# Proximity partners of oncogenic KRas G12V in human pancreatic cells grown on plastic, by BioID

Human pancreatic cells stably expressing either mutant KRas (G12V) fused to the promiscuous biotin ligase BirA* or BirA* alone were grown on standard plastic culture dishes and given biotin. Proteins biotinylated near the bait were captured on streptavidin beads and identified by mass spectrometry. The deposited study does not say which of its lines was used here: the pancreatic cancer lines KP4 and Suit-2, or the normal ductal epithelial line h6c7. KRas is a membrane-anchored GTPase whose G12V mutation locks it in the active state, driving RAF–MAPK signalling.

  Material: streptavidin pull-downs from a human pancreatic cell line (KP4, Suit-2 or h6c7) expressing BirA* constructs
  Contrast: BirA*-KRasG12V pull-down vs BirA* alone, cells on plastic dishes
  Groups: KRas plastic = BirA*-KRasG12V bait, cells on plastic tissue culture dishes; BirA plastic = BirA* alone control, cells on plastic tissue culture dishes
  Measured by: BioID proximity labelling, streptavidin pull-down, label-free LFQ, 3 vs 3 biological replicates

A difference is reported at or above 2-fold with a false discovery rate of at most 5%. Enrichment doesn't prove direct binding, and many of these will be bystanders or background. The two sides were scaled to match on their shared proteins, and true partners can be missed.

Of 1958 proteins compared, 226 were enriched.

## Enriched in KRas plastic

| gene | protein name | fold | q |
| --- | --- | --- | --- |
| ITGB1 | Integrin beta-1 | 410x | 3e-06 |
| SLC3A2 | Amino acid transporter heavy chain SLC3A2 | 230x | 7e-08 |
| PPFIBP1 | Liprin-beta-1 | 170x | 4e-05 |
| FERMT2 | Fermitin family homolog 2 | 87x | 0.0003 |
| AFDN | Afadin | 83x | 1e-06 |
| AKAP12 | A-kinase anchor protein 12 | 81x | 3e-06 |
| DLG1 | Disks large homolog 1 | 78x | 5e-05 |
| YKT6 | Synaptobrevin homolog YKT6 | 61x | 1e-06 |
| EPB41 | Protein 4.1 | 55x | 3e-07 |
| NUMB | Protein numb homolog | 53x | 3e-06 |
| EPB41L2 | Band 4.1-like protein 2 | 29x | 2e-07 |
| SLC4A7 | Sodium bicarbonate cotransporter 3 | 19x | 1e-07 |
| GAPDH | Glyceraldehyde-3-phosphate dehydrogenase | 19x | 6e-08 |
| SPTBN1 | Spectrin beta chain, non-erythrocytic 1 | 19x | 0.0002 |
| IGF2R | Cation-independent mannose-6-phosphate receptor | 18x | 0.0004 |
| PALM2AKAP2 | PALM2-AKAP2 fusion protein | 18x | 0.0001 |
| EPHA2 | Ephrin type-A receptor 2 | 16x | 2e-07 |
| TBC1D8 | TBC1 domain family member 8 | 14x | 1e-06 |
| BAIAP2L1 | BAR/IMD domain-containing adapter protein 2-like 1 | 14x | 4e-05 |
| SLC4A2 | Anion exchange protein 2 | 14x | 6e-05 |
| EGFR | Epidermal growth factor receptor | 13x | 3e-07 |
| IFI16 | Gamma-interferon-inducible protein 16 | 13x | 0.0002 |
| EHBP1 | EH domain-binding protein 1 | 12x | 0.0002 |
| NF2 | Merlin | 11x | 4e-06 |
| VAT1 | Synaptic vesicle membrane protein VAT-1 homolog | 10x | 0.0005 |
| MARK2 | Serine/threonine-protein kinase MARK2 | 9.4x | 3e-05 |
| ARHGAP1 | Rho GTPase-activating protein 1 | 9.2x | 7e-05 |
| MX1 | Interferon-induced GTP-binding protein Mx1 | 8.3x | 2e-06 |
| RAF1 | RAF proto-oncogene serine/threonine-protein kinase | 8.1x | 9e-06 |
| CD44 | CD44 antigen | 7.9x | 6e-08 |
| SRP54 | Signal recognition particle subunit SRP54 | 7.6x | 0.0001 |
| PAK4 | Serine/threonine-protein kinase PAK 4 | 7.6x | 0.0001 |
| PSME1 | Proteasome activator complex subunit 1 | 6.9x | 0.004 |
| UTRN | Utrophin | 6.8x | 0.003 |
| DIAPH1 | Protein diaphanous homolog 1 | 6.8x | 0.005 |
| TFRC | Transferrin receptor protein 1 | 6.2x | 8e-06 |
| CLINT1 | Clathrin interactor 1 | 6.1x | 4e-06 |
| HSPB1 | Heat shock protein beta-1 | 5.8x | 4e-06 |
| AHNAK | Neuroblast differentiation-associated protein AHNAK | 5.8x | 2e-07 |
| SEC14L2 | SEC14-like protein 2 | 5.7x | 0.002 |
| EHD4 | EH domain-containing protein 4 | 5.5x | 0.0005 |
| VAPA | Vesicle-associated membrane protein-associated protein A | 5.4x | 0.0005 |
| FKBP4 | Peptidyl-prolyl cis-trans isomerase FKBP4 | 5.4x | 0.005 |
| TPI1 | Triosephosphate isomerase | 5.4x | 0.0003 |
| BAG6 | Large proline-rich protein BAG6 | 5.2x | 0.0005 |
| RRM2 | Ribonucleoside-diphosphate reductase subunit M2 | 4.9x | 0.0001 |
| PRDX5 | Peroxiredoxin-5, mitochondrial | 4.7x | 1e-05 |
| HSPD1 | 60 kDa heat shock protein, mitochondrial | 4.6x | 1e-06 |
| LLGL1 | Lethal(2) giant larvae protein homolog 1 | 4.4x | 0.005 |
| RIN1 | Ras and Rab interactor 1 | 4.2x | 2e-05 |
| TAGLN2 | Transgelin-2 | 4.2x | 3e-05 |
| KLC1 | Kinesin light chain 1 | 4.1x | 0.0002 |
| LMAN1 | Protein ERGIC-53 | 4.1x | 0.004 |
| SLC39A14 | Metal cation symporter ZIP14 | 4.1x | 2e-05 |
| ATP2B4 | Plasma membrane calcium-transporting ATPase 4 | 4x | 0.0003 |
| COPS4 | COP9 signalosome complex subunit 4 | 4x | 0.001 |
| UGDH | UDP-glucose 6-dehydrogenase | 3.9x | 0.0002 |
| HK1 | Hexokinase-1 | 3.9x | 1e-05 |
| HLA-C | HLA class I histocompatibility antigen, C alpha chain | 3.7x | 2e-06 |
| RFC4 | Replication factor C subunit 4 | 3.6x | 0.01 |
| ARF3/ARF1 | ADP-ribosylation factor 3 | 3.6x | 2e-05 |
| TOR1AIP1 | Torsin-1A-interacting protein 1 | 3.6x | 4e-05 |
| CTNND1 | Catenin delta-1 | 3.5x | 8e-06 |
| RASAL2 | Ras GTPase-activating protein nGAP | 3.5x | 6e-05 |
| P4HB | Protein disulfide-isomerase | 3.4x | 0.006 |
| ARF4 | ADP-ribosylation factor 4 | 3.4x | 1e-05 |
| PDLIM7 | PDZ and LIM domain protein 7 | 3.4x | 0.0001 |
| CCAR2 | Cell cycle and apoptosis regulator protein 2 | 3.3x | 0.005 |
| CLPX | ATP-dependent clpX-like chaperone, mitochondrial | 3.3x | 0.002 |
| CYRIB | CYFIP-related Rac1 interactor B | 3.3x | 0.01 |
| PHGDH | D-3-phosphoglycerate dehydrogenase | 3.2x | 2e-06 |
| ARHGEF1 | Rho guanine nucleotide exchange factor 1 | 3.1x | 0.01 |
| CNDP2 | Cytosolic non-specific dipeptidase | 3.1x | 0.009 |
| USP11 | Ubiquitin carboxyl-terminal hydrolase 11 | 3x | 0.01 |
| SERPINH1 | Serpin H1 | 3x | 0.0003 |
| SAR1A | Small COPII coat GTPase SAR1A | 3x | 0.003 |
| NIBAN2 | Protein Niban 2 | 3x | 2e-06 |
| CLIC4 | Chloride intracellular channel protein 4 | 2.9x | 0.0002 |
| SLC2A1 | Solute carrier family 2, facilitated glucose transporter member 1 | 2.9x | 0.0002 |
| PGM1 | Phosphoglucomutase-1 | 2.9x | 0.0003 |
| DLG5 | Disks large homolog 5 | 2.8x | 0.001 |
| ROCK1 | Rho-associated protein kinase 1 | 2.8x | 0.002 |
| PSMC5 | 26S proteasome regulatory subunit 8 | 2.8x | 0.0003 |
| CKAP4 | Cytoskeleton-associated protein 4 | 2.8x | 0.001 |
| PSME2 | Proteasome activator complex subunit 2 | 2.8x | 0.0001 |
| ACSS2 | Acetyl-coenzyme A synthetase, cytoplasmic | 2.8x | 0.03 |
| PLEK2 | Pleckstrin-2 | 2.7x | 1e-05 |
| SNX1 | Sorting nexin-1 | 2.7x | 6e-05 |
| SEC31A | Protein transport protein Sec31A | 2.7x | 0.01 |
| CMPK1 | UMP-CMP kinase | 2.7x | 0.002 |
| PRDX2 | Peroxiredoxin-2 | 2.7x | 0.001 |
| VIM | Vimentin | 2.7x | 7e-07 |
| PDLIM4 | PDZ and LIM domain protein 4 | 2.6x | 6e-05 |
| RPL3 | Large ribosomal subunit protein uL3 | 2.6x | 0.0002 |
| YARS2 | Tyrosine--tRNA ligase, mitochondrial | 2.6x | 0.0004 |
| SEPTIN7 | Septin-7 | 2.6x | 0.001 |
| PACSIN2 | Protein kinase C and casein kinase substrate in neurons protein 2 | 2.6x | 0.0001 |
| HSPA9 | Stress-70 protein, mitochondrial | 2.6x | 8e-06 |
| TMPO | Lamina-associated polypeptide 2, isoform alpha | 2.5x | 6e-05 |
| TRMT6 | tRNA (adenine(58)-N(1))-methyltransferase non-catalytic subunit TRM6 | 2.5x | 0.005 |
| VCL | Vinculin | 2.5x | 4e-06 |
| FAM91A1 | Protein FAM91A1 | 2.5x | 0.0002 |
| SHMT2 | Serine hydroxymethyltransferase, mitochondrial | 2.4x | 0.0003 |
| TALDO1 | Transaldolase | 2.4x | 0.001 |
| FRYL | Protein furry homolog-like | 2.4x | 0.001 |
| PANK4 | 4'-phosphopantetheine phosphatase | 2.4x | 0.004 |
| EEF1A2 | Elongation factor 1-alpha 2 | 2.4x | 0.001 |
| ISG15 | Ubiquitin-like protein ISG15 | 2.3x | 6e-05 |
| PSMC4 | 26S proteasome regulatory subunit 6B | 2.3x | 0.02 |
| TNKS1BP1 | 182 kDa tankyrase-1-binding protein | 2.3x | 0.0007 |
| OSBP | Oxysterol-binding protein 1 | 2.3x | 0.02 |
| SEPTIN9 | Septin-9 | 2.3x | 2e-05 |
| STIP1 | Stress-induced-phosphoprotein 1 | 2.3x | 9e-05 |
| EFHD2 | EF-hand domain-containing protein D2 | 2.3x | 4e-05 |
| ATXN10 | Ataxin-10 | 2.3x | 0.0001 |
| CLASP1 | CLIP-associating protein 1 | 2.3x | 0.01 |
| ABR | Active breakpoint cluster region-related protein | 2.3x | 0.001 |
| PLCB3 | 1-phosphatidylinositol 4,5-bisphosphate phosphodiesterase beta-3 | 2.3x | 0.005 |
| SNX2 | Sorting nexin-2 | 2.3x | 0.0005 |
| DYNC1LI2 | Cytoplasmic dynein 1 light intermediate chain 2 | 2.3x | 0.002 |
| ARAF | Serine/threonine-protein kinase A-Raf | 2.3x | 0.001 |
| EIF3H | Eukaryotic translation initiation factor 3 subunit H | 2.2x | 0.001 |
| GFPT1 | Glutamine--fructose-6-phosphate aminotransferase [isomerizing] 1 | 2.2x | 0.0002 |
| PDIA3 | Protein disulfide-isomerase A3 | 2.2x | 0.0004 |
| PLS1 | Plastin-1 | 2.2x | 0.0007 |
| CAP1 | Adenylyl cyclase-associated protein 1 | 2.2x | 0.0008 |
| AHCYL1 | S-adenosylhomocysteine hydrolase-like protein 1 | 2.2x | 0.0002 |
| SLC7A5 | Large neutral amino acids transporter small subunit 1 | 2.2x | 0.0007 |
| RABGGTB | Geranylgeranyl transferase type-2 subunit beta | 2.2x | 8e-06 |
| CRK | Adapter molecule crk | 2.2x | 0.0008 |
| PDLIM5 | PDZ and LIM domain protein 5 | 2.1x | 0.0002 |
| PGK1 | Phosphoglycerate kinase 1 | 2.1x | 7e-06 |
| PDXDC1 | Pyridoxal-dependent decarboxylase domain-containing protein 1 | 2.1x | 0.02 |
| PLS3 | Plastin-3 | 2.1x | 0.0004 |
| OSBPL9 | Oxysterol-binding protein-related protein 9 | 2.1x | 0.0005 |
| CCT2 | T-complex protein 1 subunit beta | 2.1x | 6e-06 |
| ALDH3A2 | Aldehyde dehydrogenase family 3 member A2 | 2.1x | 0.0002 |
| FARSA | Phenylalanine--tRNA ligase alpha subunit | 2.1x | 6e-05 |
| EMD | Emerin | 2x | 1e-05 |
| DNM1L | Dynamin-1-like protein | 2x | 0.0003 |
| PAFAH1B1 | Platelet-activating factor acetylhydrolase IB subunit beta | 2x | 0.02 |
| SPATS2L | SPATS2-like protein | 2x | 0.0008 |
| PDHB | Pyruvate dehydrogenase E1 component subunit beta, mitochondrial | 2x | 0.03 |
| CDC37 | Hsp90 co-chaperone Cdc37 | 2x | 0.0001 |
| SCAF11 | Protein SCAF11 | 2x | 0.003 |
| EHD1 | EH domain-containing protein 1 | 2x | 4e-05 |

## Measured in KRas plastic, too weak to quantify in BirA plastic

| gene | protein name | replicates detected |
| --- | --- | --- |
| KRAS | GTPase KRas | 3/3 |
| VAMP3 | Vesicle-associated membrane protein 3 | 3/3 |
| CXADR | Coxsackievirus and adenovirus receptor | 3/3 |
| SLC30A1 | Proton-coupled zinc antiporter SLC30A1 | 3/3 |
| DSG2 | Desmoglein-2 | 3/3 |
| PLEKHA5 | Pleckstrin homology domain-containing family A member 5 | 3/3 |
| ADD3 | Gamma-adducin | 3/3 |
| BSG | Basigin | 3/3 |
| SLC1A5 | Neutral amino acid transporter B(0) | 3/3 |
| LDHB | L-lactate dehydrogenase B chain | 3/3 |
| RELL1 | RELT-like protein 1 | 3/3 |
| CEMIP2 | Cell surface hyaluronidase CEMIP2 | 3/3 |
| SCRIB | Protein scribble homolog | 3/3 |
| CAV1 | Caveolin-1 | 3/3 |
| NECTIN2 | Nectin-2 | 3/3 |
| SPRY4 | Protein sprouty homolog 4 | 3/3 |
| PGRMC2 | Membrane-associated progesterone receptor component 2 | 3/3 |
| SNAP29 | Synaptosomal-associated protein 29 | 3/3 |
| NDRG1 | Protein NDRG1 | 3/3 |
| LAT2 | Linker for activation of T-cells family member 2 | 3/3 |
| ANXA10 | Annexin A10 | 3/3 |
| GPRC5A | Retinoic acid-induced protein 3 | 3/3 |
| SNAP23 | Synaptosomal-associated protein 23 | 3/3 |
| PANX1 | Pannexin-1 | 3/3 |
| PLOD2 | Procollagen-lysine,2-oxoglutarate 5-dioxygenase 2 | 3/3 |
| TGM2 | Protein-glutamine gamma-glutamyltransferase 2 | 3/3 |
| PARK7 | Parkinson disease protein 7 | 3/3 |
| CBR3 | Carbonyl reductase [NADPH] 3 | 3/3 |
| UBE2L3 | Ubiquitin-conjugating enzyme E2 L3 | 3/3 |
| ZDHHC5 | Palmitoyltransferase ZDHHC5 | 3/3 |
| ADD1 | Alpha-adducin | 3/3 |
| RANBP1 | Ran-specific GTPase-activating protein | 3/3 |
| VAMP2 | Vesicle-associated membrane protein 2 | 3/3 |
| GPRIN1 | G protein-regulated inducer of neurite outgrowth 1 | 3/3 |
| EHD2 | EH domain-containing protein 2 | 3/3 |
| CDC42EP1 | Cdc42 effector protein 1 | 3/3 |
| TPD52L2 | Tumor protein D54 | 3/3 |
| SLC12A2 | Solute carrier family 12 member 2 | 3/3 |
| EPB41L1 | Band 4.1-like protein 1 | 3/3 |
| LNPEP | Leucyl-cystinyl aminopeptidase | 3/3 |
| MPRIP | Myosin phosphatase Rho-interacting protein | 3/3 |
| PSMA5 | Proteasome subunit alpha type-5 | 3/3 |
| ARF5 | ADP-ribosylation factor 5 | 3/3 |
| LSR | Lipolysis-stimulated lipoprotein receptor | 3/3 |
| STK17A | Serine/threonine-protein kinase 17A | 3/3 |
| F11R | Junctional adhesion molecule A | 3/3 |
| CBARP | Voltage-dependent calcium channel beta subunit-associated regulatory protein | 3/3 |
| ARFIP1 | Arfaptin-1 | 3/3 |
| MCAM | Cell surface glycoprotein MUC18 | 3/3 |
| YES1 | Tyrosine-protein kinase Yes | 3/3 |
| KIDINS220 | Kinase D-interacting substrate of 220 kDa | 3/3 |
| CCDC88A | Girdin | 3/3 |
| VPS4A | Vacuolar protein sorting-associated protein 4A | 3/3 |
| MEAK7 | MTOR-associated protein MEAK7 | 3/3 |
| CPNE8 | Copine-8 | 3/3 |
| MARCKS | Myristoylated alanine-rich C-kinase substrate | 3/3 |
| SRPX | Sushi repeat-containing protein SRPX | 3/3 |
| DTX3L | E3 ubiquitin-protein ligase DTX3L | 3/3 |
| EPS8 | Epidermal growth factor receptor kinase substrate 8 | 3/3 |
| BAIAP2 | BAR/IMD domain-containing adapter protein 2 | 3/3 |
| ROR2 | Tyrosine-protein kinase transmembrane receptor ROR2 | 3/3 |
| SPECC1 | Cytospin-B | 3/3 |
| SRR | Serine racemase | 3/3 |
| SEMA4C | Semaphorin-4C | 3/3 |
| VRK2 | Serine/threonine-protein kinase VRK2 | 3/3 |
| DCBLD2 | Discoidin, CUB and LCCL domain-containing protein 2 | 3/3 |
| SAR1B | Small COPII coat GTPase SAR1B | 3/3 |
| MICAL2 | [F-actin]-monooxygenase MICAL2 | 3/3 |
| EPN2 | Epsin-2 | 3/3 |
| GMPPA | Mannose-1-phosphate guanylyltransferase regulatory subunit alpha | 3/3 |
| BRAP | BRCA1-associated protein | 3/3 |
| ST13/ST13P5/ST13P4 | Hsc70-interacting protein | 3/3 |
| VAPB | Vesicle-associated membrane protein-associated protein B/C | 3/3 |
| GOLGA4 | Golgin subfamily A member 4 | 3/3 |
| FMNL3 | Formin-like protein 3 | 3/3 |
| IQSEC2 | IQ motif and SEC7 domain-containing protein 2 | 3/3 |
| BRAF | Serine/threonine-protein kinase B-raf | 3/3 |
| RAB11A/RAB11B | Ras-related protein Rab-11A | 3/3 |
| FN1 | Fibronectin | 3/3 |
| STBD1 | Starch-binding domain-containing protein 1 | 3/3 |

The proteins enriched with the KRas bait are largely plasma-membrane and cell-adhesion components: integrin beta-1 with its activator kindlin-2 (FERMT2), the receptor tyrosine kinases EPHA2 and EGFR, and the polarity and junction proteins scribble, DLG1 and afadin. RAF1, a direct KRas effector, is also enriched. Proximity labelling marks proteins within a few nanometres of the bait, so these are neighbours at the membrane rather than necessarily direct binding partners.